## Homo sapiens NEDD8-activating enzyme E1 regulatory subunit (NAE1) [Q13564] (entries 1 to 291 of 873)

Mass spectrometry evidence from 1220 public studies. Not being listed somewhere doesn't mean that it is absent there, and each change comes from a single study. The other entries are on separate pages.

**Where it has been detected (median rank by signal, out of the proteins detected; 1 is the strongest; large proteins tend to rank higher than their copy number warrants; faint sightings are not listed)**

- HEK293 Flp-In cells | #510 of 8400 (1 study)
- Flp-In 293 cells | #590 of 7700 (1 study)
- interventricular septum | #540 of 5400 (1 study)
- brain organoids (Homo sapiens with Oropouche virus) | #620 of 5200 (1 study)
- stem cell-derived cerebral organoids | #670 of 5600 (1 study)
- stem cell-derived cardiomyocyte aggregates | #560 of 4000 (1 study)
- SCaBER cells | #690 of 5400 (1 study)
- PSN1 cells | #910 of 8900 (1 study)
- low-grade serous ovarian cancer cells | #560 of 3400 (1 study)
- neurons | #760 of 5800 (1 study)
- double-positive cells | #760 of 5800 (1 study)
- lymphoma cell lines | #970 of 9100 (1 study)
- 1BR3-hTERT cells | #880 of 7400 (1 study)
- COR-L24 cells | #950 of 8500 (1 study)
- NT2-D1 cells | #720 of 4800 (1 study)
- NCI-H660 cells | #1000 of 9500 (1 study)
- mammary xenograft tumor (Homo sapiens with Mus musculus) | #980 of 8100 (1 study)
- NB1 cells | #990 of 8300 (2 studies, 960 to 1000)
- SNU-C5 cells (Homo sapiens with Escherichia coli) | #1100 of 9100 (1 study)
- macrophages | #680 of 3900 (1 study)
- cultured breast cell line | #920 of 6900 (1 study)
- testis | #690 of 3900 (2 studies, 560 to 820)
- pancreatic stellate cells | #720 of 4200 (1 study)
- cancer cell lines | #960 of 7300 (1 study)
- Merkel cell carcinoma xenograft tumor (Homo sapiens with Mus musculus) | #1200 of 11000 (1 study)
- placenta barrier model | #980 of 7000 (1 study)
- medulloblastoma tumor | #1100 of 8300 (1 study)
- iPSC-derived myoblasts | #890 of 5700 (1 study)
- differentiated neural progenitor cells | #920 of 5900 (1 study)
- mammary epithelial and breast cancer cell lines | #780 of 4300 (1 study)
- MNT-1 cells | #910 of 5800 (2 studies, 600 to 1200)
- SNU-C5 cells | #1100 of 8000 (1 study)
- HCCLM3 cells | #940 of 5800 (1 study)
- cervical squamous cell carcinoma cells | #980 of 6300 (1 study)
- DKFZ-BT66 cells | #940 of 5700 (1 study)
- WaGa cells (Homo sapiens with Merkel cell polyomavirus) | #810 of 4200 (1 study)
- glioma stem cells | #1100 of 7000 (3 studies, 720 to 1400)
- telencephalic organoids | #970 of 5900 (1 study)
- memory T cells | #940 of 5500 (1 study)
- medulloblastoma | #1100 of 7700 (2 studies, 1000 to 1200)
- SK-N-BE(2) cells | #1000 of 6600 (2 studies, 850 to 1200)
- LM3 cells | #930 of 5300 (1 study)
- OV81.2 cells | #1100 of 7200 (1 study)
- U1 cells (Homo sapiens with Human immunodeficiency virus 1) | #1000 of 6400 (1 study)
- GAMG cells | #1100 of 7000 (2 studies, 810 to 1300)
- endothelial colony forming cells | #1200 of 8300 (1 study)
- NALM-6 cells | #1200 of 8100 (1 study)
- DKFZ-BT40 cells | #1000 of 5600 (1 study)
- LS1034 cells | #1200 of 7900 (1 study)
- MKL-1 cells (Homo sapiens with Merkel cell polyomavirus) | #840 of 3900 (1 study)
- RS4;11 cells | #1000 of 5800 (1 study)
- VCaP cells | #1100 of 6300 (2 studies)
- iPSC-derived dopaminergic neurons | #1300 of 8800 (1 study)
- urothelial tumor cells | #850 of 3700 (1 study)
- brain endothelial cells | #1300 of 8500 (1 study)
- blood | #650 of 2200 (2 studies)
- cortical organoids | #970 of 4900 (4 studies, 840 to 1200)
- choroid plexus organoids | #1100 of 6300 (1 study)
- embryonic stem cells | #1200 of 7200 (5 studies, 1100 to 1800)
- cardiac endothelial cells | #1300 of 8400 (1 study)
- cultured cancer cells | #1300 of 8300 (1 study)
- U251 cells | #1100 of 5400 (3 studies, 900 to 1600)
- HMy2.C1R cells | #1300 of 7700 (1 study)
- urothelial tumoroids | #890 of 3800 (1 study)
- mobilized peripheral blood CD34+ cells | #1300 of 8300 (1 study)
- OPM-2 cells | #1300 of 8100 (1 study)
- pancreatic cancer cells | #1200 of 7000 (2 studies, 1000 to 1400)
- umbilical vein endothelial cells | #1100 of 5600 (4 studies, 840 to 1800)
- BT-20 cells | #1100 of 6000 (2 studies, 760 to 1500)
- lentoid bodies | #1400 of 8700 (1 study)
- colon cancer cells | #1100 of 6100 (1 study)
- neural stem cells | #1300 of 8400 (2 studies, 950 to 1700)
- LS180 cells | #1500 of 11000 (1 study)
- liver endothelial cells | #1300 of 8400 (1 study)
- naive T cells | #1100 of 5400 (1 study)
- SK-MEL-147 cells | #1300 of 8000 (1 study)
- RPMI-8226 cells | #1000 of 4900 (3 studies, 920 to 1900)
- DAOY cells | #1200 of 5900 (2 studies, 780 to 1600)
- HUVEC-CS cells | #1200 of 5900 (1 study)
- kidney endothelial cells | #1400 of 8500 (1 study)
- CD34+ hematopoietic stem/progenitor cells | #1300 of 7000 (1 study)
- HAP1 cells | #1300 of 7000 (12 studies, middle half 960 to 1600)
- Patu-T cells | #800 of 2800 (1 study)
- LP-1 cells | #1400 of 8100 (1 study)
- OECM-1 cells | #1200 of 6700 (1 study)
- lung endothelial cells | #1400 of 8500 (1 study)
- T2 cells | #1000 of 4700 (1 study)
- C-28/I2 cells | #940 of 3800 (1 study)
- glioblastoma stem cells | #900 of 3400 (1 study)
- ME-1 cells | #1200 of 5800 (1 study)
- HL-60 cells | #1100 of 5400 (5 studies, 740 to 2100)
- iPS cells | #960 of 3800 (4 studies, 810 to 1400)
- neural progenitor cells | #1200 of 5700 (5 studies, 880 to 1800)
- AML blasts | #1200 of 5800 (2 studies, 550 to 1800)
- prostate tumor orthograft (Homo sapiens with Mus musculus) | #850 of 3000 (1 study)
- induced neurons | #1200 of 5900 (5 studies, 980 to 2100)
- OCI cells | #840 of 2900 (1 study)
- dermal microvascular endothelial cells | #1300 of 6700 (2 studies, 1200 to 1400)
- peripheral blood leukocytes | #1000 of 4100 (1 study)
- A375R cells | #1200 of 5600 (1 study)
- KM12SM cells | #1300 of 6700 (1 study)
- hESC-derived organoids | #1300 of 7200 (1 study)
- tear fluid | #880 of 3000 (5 studies, 630 to 1400)
- EA.hy926 cells | #1400 of 7900 (2 studies, 1300 to 1500)
- induced pluripotent stem cells | #1300 of 7000 (20 studies, middle half 1100 to 1700)
- NCI-H929 cells | #1500 of 8500 (1 study)
- MM.1S cells | #1200 of 5600 (8 studies, middle half 1100 to 1500)
- LM2 cells | #1400 of 7400 (1 study)
- red blood cells | #470 of 840 (3 studies, 440 to 480)
- OE19 cells | #920 of 3200 (1 study)
- H441 cells | #1400 of 7700 (2 studies, 1400 to 1500)
- leukemic stem/progenitor cells | #1400 of 7800 (1 study)
- GP2d cells | #1300 of 6200 (1 study)
- 2-cell embryo | #1300 of 6100 (1 study)
- endothelial cells | #1100 of 4300 (1 study)
- SK-MEL-28 cells | #1700 of 11000 (1 study)
- T-REx-293 cells | #1400 of 7100 (2 studies, 1300 to 1500)
- WM239A cells | #1400 of 7200 (1 study)
- blood outgrowth endothelial cells | #1500 of 8300 (1 study)
- articular chondrocytes | #1400 of 7200 (1 study)
- A375 cells | #1300 of 5900 (14 studies, middle half 1100 to 1500)
- H9 embryonic stem cells | #1100 of 4600 (1 study)
- cerebral organoids | #1200 of 5400 (9 studies, middle half 1000 to 1500)
- OVCAR-8 cells | #1300 of 6300 (2 studies, 980 to 1700)
- T-ALL cells | #1400 of 7500 (1 study)
- SK-OV-3 cells | #1200 of 4800 (3 studies, 1200 to 1500)
- retinal pigment epithelium | #1400 of 7100 (1 study)
- SK-N-BE(2) cells (Homo sapiens with Human alphaherpesvirus 3) | #1200 of 5600 (1 study)
- N/TERT keratinocytes | #1100 of 4700 (1 study)
- organotypic epidermis | #1400 of 6700 (1 study)
- SUM159PT cells | #1300 of 5600 (5 studies, 780 to 1800)
- MOLM-13 cells | #1300 of 5800 (3 studies, 960 to 1500)
- A549 cells (Homo sapiens with Influenza B virus) | #1200 of 5300 (1 study)
- BJ-5ta cells | #1400 of 6400 (1 study)
- mesenchymal stem cells | #1300 of 6300 (3 studies, 1100 to 1700)
- dorsolateral prefrontal cortex | #900 of 2800 (1 study)
- LX-2 cells | #1400 of 7300 (2 studies, 660 to 2200)
- TEX cells | #1400 of 6800 (1 study)
- iPSC-derived cardiac cells | #1400 of 6800 (1 study)
- KG-1 cells | #1300 of 6000 (1 study)
- EOL-1 cells | #1300 of 5900 (1 study)
- U937 cells | #1300 of 5800 (5 studies, 990 to 2100)
- HCT-15 cells | #1300 of 5400 (1 study)
- LNCaP cells | #1200 of 5000 (8 studies, middle half 870 to 1300)
- SW620 cells | #1400 of 6500 (5 studies, 890 to 1700)
- hTERT RPE-1 cells | #1500 of 7100 (3 studies, 1100 to 1600)
- DU145 cells | #1400 of 6200 (2 studies, 1300 to 1400)
- NCI-H1975 cells | #1300 of 5500 (2 studies)
- MDA-MB-231-LM2 cells | #1300 of 5600 (1 study)
- myotubes | #1000 of 3500 (2 studies, 890 to 1200)
- T cells | #1100 of 3700 (7 studies, 770 to 1700)
- iPSC-derived midbrain progenitor cells | #1400 of 6700 (1 study)
- medulla oblongata | #940 of 2900 (1 study)
- A2780 cells | #1400 of 6100 (4 studies, 1000 to 1500)
- A673 cells | #1400 of 5900 (2 studies, 1300 to 1400)
- cardiac organoids | #1300 of 5200 (2 studies, 1100 to 1400)
- T24 cells | #1300 of 5700 (3 studies, 1000 to 2100)
- MOLT-4 cells | #1300 of 5600 (2 studies, 1200 to 1500)
- SW1463 cells | #1600 of 8600 (1 study)
- 1321N1 cells | #1800 of 11000 (1 study)
- PeTa cells | #1100 of 3700 (1 study)
- peripheral blood mononuclear cells | #1400 of 5900 (5 studies, 1200 to 2300)
- HEK293 cells | #1400 of 5900 (48 studies, middle half 1200 to 1700)
- kidney tubular epithelial cells | #1700 of 9200 (1 study)
- PLB-985 cells | #1400 of 5900 (1 study)
- JJN-3 cells | #1600 of 8400 (1 study)
- iPSC-derived neurons | #1500 of 6800 (6 studies, 680 to 2000)
- CD4+ CAR-T cells | #1300 of 5100 (1 study)
- right ventricle myocardium | #920 of 2600 (1 study)
- LOUCY cells | #1100 of 3600 (1 study)
- mesangial cells | #1500 of 6800 (1 study)
- LUHMES cells | #1200 of 4700 (2 studies, 970 to 1500)
- chronic lymphocytic leukemia cells | #1100 of 3800 (3 studies, 900 to 1300)
- THP-1 macrophages (Homo sapiens with Vaccinia virus) | #1500 of 7200 (1 study)
- HEK293A cells | #1200 of 4400 (1 study)
- UM-UC-3 cells | #1200 of 4100 (2 studies, 600 to 1700)
- trophoblast stem cells | #1300 of 5200 (2 studies)
- MV4-11 cells | #1400 of 6300 (6 studies, 840 to 2000)
- HEK293T cells | #1300 of 5300 (45 studies, middle half 980 to 1700)
- upper respiratory tract swabs (Homo sapiens with Severe acute respiratory syndrome coronavirus 2) | #630 of 1200 (1 study)
- brain microvascular endothelial cells | #1300 of 4900 (5 studies, 1200 to 1600)
- dental pulp stem cells | #1200 of 4400 (1 study)
- ACHN cells | #1100 of 3400 (1 study)
- Ishikawa cells | #1300 of 5400 (2 studies, 1000 to 1600)
- bronchial epithelial cells (Homo sapiens with Severe acute respiratory syndrome coronavirus 2) | #1300 of 5400 (1 study)
- A549-ACE2 cells (Homo sapiens with Severe acute respiratory syndrome coronavirus 2) | #1400 of 5700 (3 studies, 1300 to 2800)
- iPSC-derived neural cells | #1700 of 8300 (1 study)
- midbrain organoids | #1200 of 4400 (2 studies, 740 to 1700)
- A549-ACE2 cells | #1400 of 5700 (3 studies, 1300 to 2600)
- BE(2)-C cells | #1400 of 5400 (2 studies, 1200 to 1500)
- dermal fibroblasts | #1400 of 5700 (9 studies, middle half 1300 to 1600)
- SH-SY5Y cells | #1600 of 7300 (14 studies, middle half 1400 to 1800)
- SK-MEL-2 cells | #1500 of 6600 (1 study)
- neuroepithelial stem cells | #1100 of 3200 (1 study)
- 2102Ep cells | #1100 of 3200 (1 study)
- A431 cells | #1500 of 6200 (4 studies, 1200 to 2400)
- blastocyst | #1400 of 5800 (1 study)
- Jurkat cells | #1500 of 6200 (17 studies, middle half 1300 to 1900)
- PL-21 cells | #1400 of 5700 (1 study)
- KM12C cells | #1500 of 6800 (1 study)
- aortic endothelial cells | #1500 of 6100 (2 studies, 1400 to 1600)
- ECRF24 cells | #1100 of 3300 (1 study)
- KBM-7 cells | #1600 of 7500 (1 study)
- synovial fibroblasts | #1500 of 6000 (1 study)
- MIA PaCa-2 cells | #1400 of 5200 (11 studies, middle half 1300 to 1700)
- HBEC3-KT cells | #1300 of 4600 (1 study)
- H1299 cells | #1600 of 7300 (3 studies, 1200 to 1800)
- lung | #1500 of 5800 (5 studies, 910 to 2000)
- SU.86.86 cells | #1700 of 7900 (1 study)
- glioblastoma cells | #1300 of 5000 (6 studies, 1200 to 2100)
- patient-derived tumoroids | #1600 of 6600 (1 study)
- soleus muscle | #1300 of 4700 (2 studies, 1100 to 1500)
- NIH:OVCAR-3 cells | #1300 of 4900 (1 study)
- MEL202 R625G-DEG cells | #1700 of 7900 (1 study)
- HMEC-1 cells | #1100 of 3300 (1 study)
- cholangiocytes | #1700 of 7500 (1 study)
- CD4+ T cells | #1700 of 7700 (3 studies, 1300 to 5300)
- RKO cells | #1400 of 5600 (8 studies, middle half 1300 to 2000)
- MFM223 and MDA-MB-231 cells | #1600 of 6900 (1 study)
- OCI-AML2 cells | #1500 of 6100 (1 study)
- liver metastasis | #1600 of 7000 (1 study)
- EGI-1 cells | #1500 of 5800 (1 study)
- NCI-H838 cells | #1100 of 3100 (1 study)
- SNU-423 cells | #1600 of 6600 (1 study)
- pancreatic duct-like organoids | #1400 of 5200 (2 studies, 1200 to 1500)
- SK-N-BE(2)-C cells | #1300 of 4700 (1 study)
- meibomian gland carcinoma cells | #1200 of 3800 (1 study)
- HFE cells | #800 of 1700 (1 study)
- QBI-293 cells | #1600 of 7000 (1 study)
- ovarian clear cell carcinoma cells | #1500 of 6100 (1 study)
- A549-hACE2 cells | #1600 of 6700 (1 study)
- OCI-AML5 cells | #1500 of 5900 (1 study)
- NCI-H2030 cells | #1500 of 5600 (2 studies, 1400 to 1600)
- prostate cancer organoids | #1700 of 7100 (1 study)
- breast | #1500 of 5900 (3 studies, 1400 to 1900)
- trophectoderm-like cells | #1800 of 8600 (1 study)
- liver sinusoidal endothelial cells | #1600 of 6800 (1 study)
- CD4+CCR6+ T cells | #1400 of 5000 (1 study)
- bronchial epithelial cells (Homo sapiens with Severe acute respiratory syndrome-related coronavirus) | #1500 of 5400 (1 study)
- SKM-1 cells | #1500 of 6000 (1 study)
- cartilage chondrocytes | #1100 of 3100 (1 study)
- A549-hACE2 cells (Homo sapiens with Severe acute respiratory syndrome coronavirus 2) | #1600 of 6700 (1 study)
- SaOS-2 cells | #1500 of 5400 (2 studies, 1300 to 1600)
- iPSC-derived cortical neurons | #1500 of 5500 (2 studies, 1400 to 1600)
- 22Rv1 cells | #1400 of 5200 (7 studies, 1100 to 1900)
- melanoma | #1700 of 7300 (3 studies, 720 to 2200)
- A1847 cells | #1300 of 4400 (1 study)
- SEM cells | #1800 of 8100 (1 study)
- Panc-1 cells | #1600 of 6200 (6 studies, 1000 to 2000)
- MelJuSo cells | #1400 of 5000 (2 studies, 1400 to 1500)
- enteroids | #1600 of 6300 (1 study)
- BeWo b30 cells | #1300 of 4000 (1 study)
- sperm | #1400 of 5000 (5 studies, 1400 to 1700)
- intrahepatic cholangiocarcinoma cell lines | #1000 of 2700 (1 study)
- K029A cells | #1700 of 6600 (1 study)
- CD8+ CAR-T cells | #1600 of 6400 (1 study)
- MDA-MB-468 cells | #1500 of 5600 (5 studies, 1200 to 1600)
- SW480 cells | #1700 of 6700 (8 studies, middle half 1500 to 2000)
- JeKo-1 cells | #1500 of 5500 (1 study)
- mural thrombus | #850 of 1700 (1 study)
- olfactory bulb | #1100 of 3000 (2 studies, 1100 to 1200)
- BT-474 cells | #1600 of 5800 (4 studies, 770 to 1700)
- NCH82 cells | #1000 of 2600 (1 study)
- BT40 cells | #1400 of 4600 (1 study)
- AML cells | #1600 of 5800 (4 studies, 1100 to 2100)
- differentiated neurons | #1200 of 3200 (1 study)
- SKOV3-IP1 cells | #1600 of 6300 (1 study)
- iPSC-derived endothelial cells | #1700 of 6700 (1 study)
- MCF10A cells | #1500 of 5600 (9 studies, middle half 1500 to 1600)
- internal thoracic artery endothelial cells | #1100 of 3000 (1 study)
- left atrium | #1500 of 5300 (1 study)
- CD3+ T cells | #1100 of 3100 (1 study)
- thymus | #1100 of 3100 (1 study)
- CD8+ T cells | #1100 of 2600 (3 studies, 990 to 1400)
- platelets | #1200 of 3500 (5 studies, 1100 to 1500)
- jejunal enteroids | #1700 of 6700 (1 study)
- LS174T cells | #1400 of 4700 (2 studies, 1200 to 1600)
- HUVEC | #1600 of 6300 (6 studies, 1100 to 1900)
- peripheral blood leukemia cells | #1600 of 5600 (3 studies, 1300 to 1800)
- AGS cells | #1500 of 5300 (3 studies, 1400 to 1800)
- OVCAR-3 cells | #1900 of 8700 (2 studies, 1500 to 2400)
- SIG-M5 cells | #1600 of 5800 (1 study)
- NB4 cells | #1500 of 4900 (2 studies, 1200 to 1700)
- fibroblasts (Homo sapiens with human cytomegalovirus) | #1700 of 6600 (1 study)
- U-87 MG cells | #1800 of 7400 (3 studies, 1300 to 2400)
- HCT116 cells | #1500 of 5400 (32 studies, middle half 1400 to 1800)
- IGROV1 cells | #1500 of 5200 (1 study)
- H460 cells | #1700 of 6500 (1 study)
- ACH-3P cells | #1100 of 2600 (1 study)
- iPSC-derived midbrain dopaminergic neurons | #1800 of 6800 (2 studies, 1600 to 1900)
- iPSC-derived cardiomyocyte differentiation culture | #1400 of 4400 (1 study)